**Pseudomonas aeruginosa PA1749 N-acetyltransferase domain-containing protein [Q9I2Y8]**

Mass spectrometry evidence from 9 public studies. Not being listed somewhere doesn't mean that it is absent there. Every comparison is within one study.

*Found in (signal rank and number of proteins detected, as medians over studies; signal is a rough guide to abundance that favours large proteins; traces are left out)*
• cultured cells [no. 1200 of 3100 (8 studies, middle half 1000 to 1400)]
• cultured cells (Pseudomonas aeruginosa with Pseudomonas phage phiKZ) [no. 1900 of 3300 (1 study)]

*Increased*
• Pseudomonas aeruginosa PAO1 cells | 10 µM D3 vs DMSO | 3.3x (n=4)

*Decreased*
• Pseudomonas aeruginosa clinical isolate LESB58 grown in cation-adjusted Mueller-Hinton broth | carbenicillin (4 h) vs untreated 4 h control | 1.9x (n=4)

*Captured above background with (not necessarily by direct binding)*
• probe-labelled, biotin-enriched proteins from Pseudomonas aeruginosa PAO1 cells | heme probe IW02 vs DMSO | 2.7x (n=4)